**Tulp4 (Tubby-related protein 4), Mus musculus**

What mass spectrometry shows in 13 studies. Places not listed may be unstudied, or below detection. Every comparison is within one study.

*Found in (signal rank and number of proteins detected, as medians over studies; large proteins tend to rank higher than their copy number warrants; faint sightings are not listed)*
- quadriceps muscle  no. 1000 of 3600 (1 study)
- embryonic fibroblasts  no. 4200 of 9000 (1 study)
- primary neurons  no. 4800 of 9200 (1 study)
- striatum  no. 5100 of 8800 (1 study)
- brain  no. 5500 of 9700 (2 studies)
- podocytes  no. 5100 of 7400 (1 study)
- hippocampus  no. 5600 of 8400 (1 study)
- liver  no. 7200 of 11000 (1 study)

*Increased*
- cytoplasmic fraction of bone marrow cells from INR leukemic mice co-cultured with bone marrow endothelial cells | Compound 27 Elovl1 inhibitor (5 days) vs vehicle | 1.8× (n=3)

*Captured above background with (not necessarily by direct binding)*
- biotinylated proteins captured from hippocampal CA1 pyramidal neurons of mice | PSD95 intrabody-TurboID vs control TurboID, wild-type mice, 1 month | 3.6× (n=4)
- biotinylated proteins captured from hippocampal CA1 pyramidal neurons of mice | PSD95 intrabody-TurboID vs control TurboID, AppNL-G-F mice, 1 month | 3.1× (n=4)
- biotinylated proteins captured from hippocampal CA1 pyramidal neurons of mice | PSD95 intrabody-TurboID vs control TurboID, wild-type mice, 6 months | 3.3× (n=4)
- biotinylated proteins captured from hippocampal CA1 pyramidal neurons of mice | PSD95 intrabody-TurboID vs control TurboID, AppNL-G-F mice, 6 months | 3.6× (n=4); this study has 2 more such comparisons

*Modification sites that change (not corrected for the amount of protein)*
- S1347 phosphorylation (Q9JIL5): quiescent primary lung fibroblasts from mice, grown to confluence in culture | 32 °C vs 37 °C, both in 350 mOsm/l medium | 1.6× lower (n=2)
- S1378 phosphorylation (Q9JIL5): cultured hippocampal neurons from mouse embryos (DIV21) | high KCl (56 mM, 5 min) vs low KCl (5.6 mM, 5 min) | 2× lower (n=4)
- S565 phosphorylation (Q9JIL5): cultured hippocampal neurons from mouse embryos (DIV21) | high KCl (56 mM, 5 min) vs low KCl (5.6 mM, 5 min) | 1.6× lower (n=4)
- S577 phosphorylation (Q9JIL5): isolated pancreatic islets of mice | norepinephrine (30 min) vs untreated | 1.3× higher (n=3)
- Y1087 phosphotyrosine (Q9JIL5): mouse NMuMG mammary epithelial cells stably expressing the indicated construct | Fgfr2 lacking exon 18 vs full-length Fgfr2 | 2.7× higher (n=3)